# Dnaja2 – DnaJ homolog subfamily A member 2 in Rattus norvegicus

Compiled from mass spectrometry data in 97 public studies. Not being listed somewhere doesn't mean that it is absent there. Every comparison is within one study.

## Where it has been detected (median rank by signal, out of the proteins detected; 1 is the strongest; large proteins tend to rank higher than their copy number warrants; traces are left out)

- lateral septum | #340 of 3800 (1 study)
- RCS cells | #380 of 3400 (1 study)
- NR8383 cells | #540 of 6000 (1 study)
- PC12 cells | #520 of 3600 (3 studies, 440 to 1500)
- spermatids | #570 of 4200 (1 study)
- left atrium | #710 of 5600 (1 study)
- neurointermediate lobe of pituitary | #850 of 7400 (2 studies, 480 to 1200)
- INS-1 832/13 cells | #570 of 3200 (1 study)
- spermatocytes | #670 of 4300 (1 study)
- INS-1 cells | #720 of 5000 (1 study)
- oligodendrocyte precursor cells | #620 of 3400 (1 study)
- ovary | #520 of 2400 (1 study)
- right atrium | #810 of 5700 (1 study)
- cultured neuronal cells | #870 of 6300 (1 study)
- left ventricle | #810 of 5400 (1 study)
- cerebellar white matter | #780 of 4900 (1 study)
- hippocampus | #730 of 4200 (10 studies, middle half 690 to 990)
- spinal dorsal horn | #460 of 1700 (1 study)
- thymus | #700 of 3800 (1 study)
- right ventricle | #650 of 3200 (2 studies, 520 to 770)
- testis | #640 of 3000 (4 studies, 480 to 700)
- neocortex | #670 of 3300 (1 study)
- cerebellum molecular layer | #910 of 5100 (1 study)
- muscle | #490 of 1400 (1 study)
- heart primordium | #1100 of 7200 (1 study)
- trigeminal ganglion | #900 of 4800 (1 study)
- primitive heart tube | #1100 of 7100 (1 study)
- submandibular gland | #900 of 4700 (1 study)
- medial prefrontal cortex | #890 of 4500 (1 study)
- cardiomyocytes | #800 of 3500 (4 studies, 560 to 1000)
- frontal cortex | #1100 of 5800 (2 studies, 900 to 1200)
- cardiomyocyte-neuron co-culture | #700 of 2500 (1 study)
- INS-1E cells | #1200 of 6300 (2 studies, 980 to 1400)
- brain | #800 of 2800 (7 studies, 680 to 1500)
- medial amygdala | #1000 of 4500 (1 study)
- cortical neurons | #890 of 3300 (2 studies, 710 to 1100)
- skeletal muscle | #850 of 2600 (2 studies, 720 to 970)
- cardiac fibroblasts | #890 of 2800 (1 study)
- lung | #1200 of 5100 (3 studies, 550 to 1300)
- spinal cord | #1300 of 5500 (4 studies, 980 to 1900)
- spleen | #880 of 2600 (1 study)
- heart | #790 of 2100 (11 studies, middle half 690 to 890)
- atrial cardiomyocytes | #1100 of 4400 (1 study)
- kidney tubules | #1400 of 5900 (1 study)
- retina | #470 of 690 (1 study)
- kidney | #1200 of 4000 (6 studies, 770 to 1400)
- bone marrow mesenchymal stromal cells | #1600 of 7300 (1 study)
- visual cortex | #830 of 1900 (1 study)
- nucleus accumbens | #1500 of 5900 (2 studies, 920 to 2000)
- heart left ventricle | #1100 of 3300 (4 studies, 800 to 1500)
- liver | #1100 of 3400 (11 studies, middle half 990 to 1300)
- heart ventricle | #900 of 2100 (1 study)
- glomerulus | #1600 of 6200 (1 study)
- astrocytes | #1300 of 3700 (1 study)
- Sertoli cells | #1500 of 4400 (1 study)
- primary hepatocytes | #1100 of 2200 (1 study)
- cerebral cortex | #1500 of 3900 (1 study)
- C6 cells | #860 of 1300 (1 study)
- R28 cells | #1700 of 4200 (1 study)

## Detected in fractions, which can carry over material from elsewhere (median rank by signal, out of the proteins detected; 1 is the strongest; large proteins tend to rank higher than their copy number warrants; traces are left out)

- spermatids, manchette | #190 of 1700 (1 study)
- frontal cortex, synaptosomes | #860 of 6700 (1 study)
- liver, microsomes | #810 of 5400 (1 study)
- hippocampus, synaptosomes | #580 of 2100 (1 study)
- L6 myoblasts, membranes | #1000 of 6200 (1 study)
- INS-1E cells, cytoplasm | #1100 of 6800 (1 study)
- INS-1E cells, nucleus | #1300 of 9300 (1 study)
- hippocampus, synaptoneurosomes | #1000 of 3800 (1 study)
- INS-1E cells, membranes | #2000 of 9300 (1 study)

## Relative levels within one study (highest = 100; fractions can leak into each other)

- testis 100, brain 77, skeletal muscle 67, heart 64, down to lung 29
- testis 100, skeletal muscle 56, kidney 46, lung 40
- fractions of INS-1E cells: cytoplasm 100, nucleus 82, whole 58, membranes 34

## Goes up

- angiotumoroids of primary rat breast tumor cells co-cultured with adipose-derived microvascular fragments in low-attachment culture vs spheroids of rat adipose-derived microvascular fragments grown in low-attachment culture; angiotumoroid (tumor cells plus microvascular fragments) vs microvascular fragment spheroid: 1.6x (n=4)
- membrane-enriched fraction of rat L6 myoblast cell line differentiated into myotubes; 7-day myotubes vs undifferentiated myoblasts: 1.4x (n=3)

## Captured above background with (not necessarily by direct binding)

- anti-FLAG pull-downs from rat INS-1E cells transfected with Flag-TSC22D1 or empty Flag vector vs anti-FLAG pull-downs from rat INS-1E cells transfected with empty Flag vector; Flag-TSC22D1 pull-down vs Flag vector control, both at 2 mM glucose: 8.4x (n=3)
- anti-FLAG pull-downs from rat INS-1E cells transfected with Flag-TSC22D1 or empty Flag vector; Flag-TSC22D1 pull-down vs Flag vector control, both at 20 mM glucose: 7.5x (n=3)
- anti-HA pull-downs from rat INS-1E cells; Tent5a wild-type pull-down vs uninduced control pull-down: quantified only in Tent5a WT (n=4)
- anti-HA pull-downs from rat INS-1E cells; catalytically inactive Tent5a M1 pull-down vs uninduced control pull-down: quantified only in Tent5a M1 (n=4)

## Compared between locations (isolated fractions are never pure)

- Rattus norvegicus; brain vs liver: 1.6x higher (n=3)
- Rattus norvegicus INS-1E cells; membrane fraction vs total lysate: 2.1x lower (n=3)
- Rattus norvegicus; skeletal muscle vs liver, both fresh frozen: 1.9x higher (n=4)
- Rattus norvegicus; testis vs liver, both fresh frozen: 2.4x higher (n=4)
- Rattus norvegicus; testis vs kidney: 2.2x higher (n=4)
- Rattus norvegicus; testis vs liver: 1.8x higher (n=3)